ATP synthase subunit beta (atpD), Bacillus subtilis

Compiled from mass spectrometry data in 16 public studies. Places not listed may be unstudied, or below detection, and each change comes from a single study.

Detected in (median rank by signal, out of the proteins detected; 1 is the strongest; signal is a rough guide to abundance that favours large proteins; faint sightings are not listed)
- pellicle biofilm  no. 19 of 2500 (1 study)
- spores  no. 40 of 1500 (2 studies, 38 to 42)
- cultured cells  no. 48 of 1600 (9 studies, middle half 39 to 67)
- spores and germinating cells  no. 64 of 1500 (1 study)

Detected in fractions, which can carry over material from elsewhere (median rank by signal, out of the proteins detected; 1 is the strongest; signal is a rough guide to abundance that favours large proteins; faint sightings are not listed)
- cultured cells, cytosol  no. 55 of 930 (2 studies, 45 to 65)
- cultured cells, soluble fraction  no. 93 of 1700 (1 study)
- cultured cells, culture medium  no. 97 of 1300 (1 study)

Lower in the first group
- 3% ethanol (60 min) vs untreated, in Bacillus subtilis PY79 wild-type cells: 1.8× (n=3)
- 3% ethanol (60 min) vs untreated, in stressosome deletion strain, in Bacillus subtilis PY79 cells with clean deletion of rsbRA-rsbS and all other stressosome components: 1.7× (n=3)
- 3% ethanol (60 min) vs untreated, in rsbRA/rsbS stop-codon strain, in Bacillus subtilis PY79 cells with stop codons in rsbRA and rsbS and deletion of other stressosome components: 1.5× (n=3)
- 60 min at 54 °C vs before heat shock, ymcA deletion, in Bacillus subtilis cultures grown in LB medium at 37 °C: 1.5× (n=3)
- transition phase vs late exponential phase, (p)ppGpp0 mutant, in Bacillus subtilis 168 cells grown in LB: 1.6× (n=4)